## Polar metabolites in EDTA plasma from healthy children and adolescents (positive-mode early-eluting LC-MS)

Fasting morning EDTA plasma was collected from children and adolescents without autoimmune, rheumatologic or organic gastrointestinal disease, who served as the reference group in a study of juvenile idiopathic arthritis. Metabolites were extracted with methanol and measured by an untargeted reversed-phase LC-MS/MS method in positive ion mode that captures early-eluting, water-soluble compounds such as amino acids, short-chain acylcarnitines and methylated amines.

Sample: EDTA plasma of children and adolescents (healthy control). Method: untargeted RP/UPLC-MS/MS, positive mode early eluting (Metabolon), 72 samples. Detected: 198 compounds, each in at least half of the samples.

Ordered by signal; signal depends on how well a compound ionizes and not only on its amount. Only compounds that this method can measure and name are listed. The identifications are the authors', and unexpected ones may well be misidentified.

| rank | name |
| --- | --- |
| 1 | Glutamine |
| 2 | Proline |
| 3 | Valine |
| 4 | Carnitine |
| 5 | Leucine |
| 6 | Isoleucine |
| 7 | Phenylalanine |
| 8 | Creatinine |
| 9 | Betaine |
| 10 | Lysine |
| 11 | Arginine |
| 12 | Alanine |
| 13 | Creatine |
| 14 | Tryptophan |
| 15 | Threonine |
| 16 | CAR 2:0 |
| 17 | Choline |
| 18 | Methionine |
| 19 | Phosphate |
| 20 | Tyrosine |
| 21 | Glutamic acid |
| 22 | Serine |
| 23 | Ornithine |
| 24 | Asparagine |
| 25 | Urea |
| 26 | Citrulline |
| 27 | Glycine |
| 28 | 2-Aminobutyric acid |
| 29 | 3-Methylhistidine |
| 30 | trans-4-Hydroxyproline |
| 31 | Stachydrine |
| 32 | N6-Methyllysine |
| 33 | 5-Aminovaleric acid betaine |
| 34 | Sarcosine |
| 35 | Dimethylglycine |
| 36 | Deoxycarnitine |
| 37 | Taurine |
| 38 | Cysteinylglycine disulfide (tentative) |
| 39 | Pro-Hyp-Pro |
| 40 | Pipecolic acid |
| 41 | ADMA or SDMA |
| 42 | N,N,N-Trimethyl-alanylproline betaine |
| 43 | CAR 3:0 |
| 44 | gamma-Glutamylglutamine |
| 45 | Glycerophosphocholine |
| 46 | beta-Alanine |
| 47 | 1-Methylhistidine |
| 48 | Kynurenine |
| 49 | Homoarginine |
| 50 | Tryptophan betaine |
| 51 | Trimethylamine N-oxide |
| 52 | N6,N6-Dimethyllysine |
| 53 | N6,N6,N6-Trimethyllysine |
| 54 | N,N-Dimethylalanine |
| 55 | N-Methylproline |
| 56 | Theobromine |
| 57 | Fructosyllysine |
| 58 | 3-Aminoisobutyric acid |
| 59 | CAR 4:0 |
| 60 | Methionine sulfoxide |
| 61 | Aspartic acid |
| 62 | Cysteine |
| 63 | CAR 5:0 |
| 64 | Trigonelline |
| 65 | N,N-Dimethyl-Pro-Pro |
| 66 | Homostachydrine (tentative) |
| 67 | Thioproline |
| 68 | S-Methylcysteine sulfoxide |
| 69 | 2-Methylserine |
| 70 | 1-Pyrroline-5-carboxylic acid |
| 71 | N-Acetylisoputreanine |
| 72 | Imidazolelactic acid |
| 73 | N-Methylpipecolic acid |
| 74 | 7-Methylguanine |
| 75 | gamma-Glutamylglycine |
| 76 | Urocanic acid |
| 77 | 4-Acetamidobutanoic acid |
| 78 | 5-Hydroxylysine |
| 79 | Indole-3-carboxaldehyde |
| 80 | gamma-Glutamyllysine |
| 81 | Phosphocholine |
| 82 | N-Acetylglycine |
| 83 | 1-Methyladenosine |
| 84 | N-Acetylarginine |
| 85 | CAR 4:0;OH |
| 86 | gamma-Glutamylvaline |
| 87 | 3-Hydroxyisovalerylcarnitine |
| 88 | Nicotinamide |
| 89 | Phosphoethanolamine |
| 90 | CAR 8:0;OH |
| 91 | CAR 6:0 |
| 92 | 2-Pyrrolidinone |
| 93 | Cysteinylglycine disulfide |
| 94 | N-Acetylputrescine |
| 95 | 2-Oxoarginine (tentative) |
| 96 | 1-Methylnicotinamide |
| 97 | Guanidoacetic acid |
| 98 | gamma-Glutamylthreonine |
| 99 | Methionine sulfone |
| 100 | Cysteinylglycine |
| 101 | Kynurenic acid |
| 102 | Ergothioneine |
| 103 | N-Acetylcarnosine |
| 104 | Glycerophosphoethanolamine |
| 105 | Dimethyl sulfone |
| 106 | 1-Methyl-4-imidazoleacetic acid |
| 107 | CAR 5:0;DC |
| 108 | gamma-Glutamylmethionine |
| 109 | Caffeine |
| 110 | 1-Methyl-5-imidazoleacetic acid |
| 111 | S-Allylcysteine |
| 112 | Hydroxyasparagine (tentative) |
| 113 | 2-Aminoheptanoic acid |
| 114 | Oxindolylalanine |
| 115 | N1-Acetylspermidine or N8-Acetylspermidine |
| 116 | AMP |
| 117 | Dihydrothymine |
| 118 | 3-Methoxytyrosine |
| 119 | 4-Guanidinobutanoic acid |
| 120 | CAR 6:0;DC |
| 121 | gamma-Glutamylleucine |
| 122 | gamma-Glutamyltyrosine |
| 123 | N2-Acetyl-N6,N6-dimethyllysine |
| 124 | Formiminoglutamic acid |
| 125 | 3-Hydroxybutyrylglycine (tentative) |
| 126 | 1-Ribosylimidazoleacetic acid (tentative) |
| 127 | N-Acetylneuraminic acid |
| 128 | Ectoine |
| 129 | S-Sulfocysteine |
| 130 | Prolylglycine |
| 131 | Argininic acid (tentative) |
| 132 | 3-Hydroxystachydrine (tentative) |
| 133 | 3-Amino-2-piperidone |
| 134 | C-Glycosyltryptophan |
| 135 | gamma-Glutamylcitrulline (tentative) |
| 136 | 5'-Methylthioadenosine |
| 137 | Succinylcarnitine |
| 138 | Hydroxytrimethyllysine (tentative) |
| 139 | N2,N2-Dimethylguanosine |
| 140 | Phenylacetylcarnitine |
| 141 | 2-Aminoadipic acid |
| 142 | CAR 6:0;OH |
| 143 | N4-Acetylcytidine |
| 144 | gamma-Glutamylglutamic acid |
| 145 | N-Acetylleucine |
| 146 | Picolinic acid |
| 147 | Quinolinic acid |
| 148 | N2-Acetyl-N6-methyllysine |
| 149 | gamma-Glutamylisoleucine (tentative) |
| 150 | Imidazolepropionic acid |
| 151 | Tiglylcarnitine |
| 152 | 1-Methylinosine |
| 153 | 7-Methylxanthine |
| 154 | Imidazoleacetic acid |
| 155 | 6-Bromotryptophan |
| 156 | gamma-Glutamylhistidine |
| 157 | 3-Methylglutarylcarnitine |
| 158 | N-Acetylproline |
| 159 | N-Acetyltryptophan |
| 160 | Theophylline |
| 161 | N-Acetylisoleucine |
| 162 | 3-Phosphoglyceric acid |
| 163 | N-Acetylphenylalanine |
| 164 | gamma-Glutamylphenylalanine |
| 165 | 4-Hydroxyglutamic acid |
| 166 | Galactosylhydroxylysine |
| 167 | Glutamic acid 5-methyl ester |
| 168 | N-Acetylglucosamine or N-Acetylgalactosamine |
| 169 | N-Acetylhistidine |
| 170 | Ethyl beta-glucopyranoside |
| 171 | 2'-O-Methylcytidine |
| 172 | Adenine |
| 173 | Serotonin |
| 174 | Cysteine-glutathione disulfide |
| 175 | N-Acetyl-2-aminoadipic acid |
| 176 | 3-Methylcytidine |
| 177 | Cystathionine |
| 178 | Xanthurenic acid |
| 179 | Alliin |
| 180 | Carboxyethyl-GABA |
| 181 | Glycerol 3-phosphate |
| 182 | Homocitrulline |
| 183 | 3-Ureidopropionic acid |
| 184 | gamma-Glutamylalanine |
| 185 | Cortisone |
| 186 | Spermidine |
| 187 | Lanthionine |
| 188 | N-Acetylglucosaminylasparagine |
| 189 | Hercynine (tentative) |
| 190 | N-Acetylaspartylglutamic acid |
| 191 | Leucylglycine |
| 192 | Pyrraline |
| 193 | Anthranilic acid |
| 194 | Oxindole |
| 195 | Carnosine |
| 196 | S-Carboxyethylcysteine |
| 197 | Cytidine |
| 198 | Cysteinesulfinic acid |

Free amino acids lead the list, with glutamine, proline and valine highest, followed by carnitine, then leucine and isoleucine ahead of creatinine and betaine, as expected for circulating plasma. Diet-derived compounds such as stachydrine, theobromine, trigonelline and caffeine also appear.